**ARG5:6 – Protein ARG5,6, mitochondrial, Candida albicans [A0A1D8PEI6]**

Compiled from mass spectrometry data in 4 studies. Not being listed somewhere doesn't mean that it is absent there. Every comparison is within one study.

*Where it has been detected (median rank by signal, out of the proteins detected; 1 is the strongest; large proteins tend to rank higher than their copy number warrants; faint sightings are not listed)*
bone marrow-derived macrophages (Mus musculus with Candida albicans)	rank 2400 of 9300 (1 study)
cultured cells	rank 1700 of 3800 (2 studies, 850 to 2600)

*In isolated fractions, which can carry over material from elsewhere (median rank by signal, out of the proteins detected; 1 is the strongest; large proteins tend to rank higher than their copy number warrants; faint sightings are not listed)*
cultured cells, mitochondria	rank 590 of 2000 (1 study)

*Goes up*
Lee medium vs YNB minimal medium [Candida albicans SC5314 cells]: 2.9-fold (n=4)
15 min copper stress vs before copper, wild type [Candida albicans cells]: 1.6-fold (n=3)
60 min copper stress vs before copper, wild type [Candida albicans cells]: 2.1-fold (n=2)